# 2-Hydroxyisocaproic acid

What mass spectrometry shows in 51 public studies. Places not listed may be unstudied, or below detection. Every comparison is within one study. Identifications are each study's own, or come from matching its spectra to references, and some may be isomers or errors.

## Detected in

* blood plasma (Homo sapiens) — 13 studies
* blood serum (Mus musculus) — 7 studies
* blood serum (Homo sapiens) — 5 studies
* blood plasma (Mus musculus) — 5 studies
* feces (Homo sapiens) — 4 studies
* urine (Homo sapiens) — 3 studies
* cecal contents (Mus musculus) — 3 studies
* skeletal muscle (Bos taurus) — 2 studies
* edible part (Glycine max) — 1 study
* blood serum (Homo sapiens with Plasmodium falciparum) — 1 study
* feces (Homo sapiens with microbial community) — 1 study
* cerebrospinal fluid (Homo sapiens) — 1 study
* liver (Macaca fascicularis) — 1 study
* blood serum (Macaca fascicularis) — 1 study
* hepatic portal vein serum (Macaca fascicularis) — 1 study
* cecal contents (Mus musculus with Clostridioides difficile) — 1 study
* lung (Mus musculus) — 1 study
* blood plasma (Mus musculus with Plasmodium chabaudi) — 1 study
* cecum (Mus musculus with Escherichia coli) — 1 study
* cecum (Mus musculus) — 1 study
* stomach contents (Mus musculus) — 1 study
* distal small intestine contents (Mus musculus) — 1 study
* colon contents (Mus musculus) — 1 study
* brain (Mus musculus) — 1 study
* heart (Mus musculus) — 1 study
* liver (Mus musculus) — 1 study
* gastrocnemius muscle (Mus musculus) — 1 study
* edible part (Musa acuminata) — 1 study
* edible part (Olea europaea) — 1 study
* rumen fluid (Ovis aries) — 1 study
* fruit (Phoenix dactylifera) — 1 study
* fruit (Prunus armeniaca) — 1 study
* blood plasma (Rattus norvegicus) — 1 study
* blood plasma (Sorex araneus) — 1 study
* feces (microbial community with Homo sapiens) — 1 study

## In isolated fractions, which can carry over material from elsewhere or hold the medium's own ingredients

* cultured cells, culture medium (Eggerthella lenta) — 1 study

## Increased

* mdx vs wild type, both after scruff stress [blood plasma of adult male C57BL/10 wild-type and mdx mice]: 2× (n=8)
* Plasmodium falciparum malaria vs before infection [serum of children]: 1.7× (n=99)
* 8% hypoxia for 2 days vs normoxia [serum of mice]: 2.1× (n=8)
* cecal ligation and puncture vs sham surgery, both gavaged with 12C-serine [serum of adult mice after cecal ligation and puncture vs serum of adult mice after sham surgery]: 2.4× (n=4)
* STZ plus high-fat diet (STAM) vs control at 7 weeks of age [serum of male C57BL/6 STAM-model mice at 7 weeks of age]: 2.5× (n=5)
* KPC tumor-bearing vs saline control, young mice [gastrocnemius muscle of young (8-week-old) male mice]: 2.1× (n=5)

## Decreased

* 30 h after C. difficile challenge vs before challenge [cecal content of cefoperazone-treated adult C57BL/6 mice]: 5.3× (n=7)
* amoxicillin vs vehicle [luminal contents of the colon of C57BL/6 mice]: 3.2× (n=5)
* week 4 vs week 1 after diagnosis [stool of people with primary Clostridioides difficile infection]: 5× (n=36)
* SC144 vs vehicle, both in monocrotaline rats [right ventricular free wall of adult male rats]: 2.5× (n=10)
* amoxicillin vs vehicle [luminal contents of the stomach of C57BL/6 mice]: 8.4× (n=6)